== ugt-57 (UDP-GlucuronosylTransferase), Caenorhabditis elegans ==

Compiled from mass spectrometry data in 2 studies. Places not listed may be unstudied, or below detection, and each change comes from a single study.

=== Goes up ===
  whole Caenorhabditis elegans worms | ufd-3 mutant vs wild type | 3.3× (n=3)

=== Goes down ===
  whole L1 larvae of Caenorhabditis elegans (wild type N2) | UV-B (60 mJ/cm2, 6 h) vs mock treatment | 53× (n=5)
  whole L1 larvae of Caenorhabditis elegans lin-52(n771) mutants | UV-B (60 mJ/cm2, 6 h) vs mock treatment | 84× (n=5)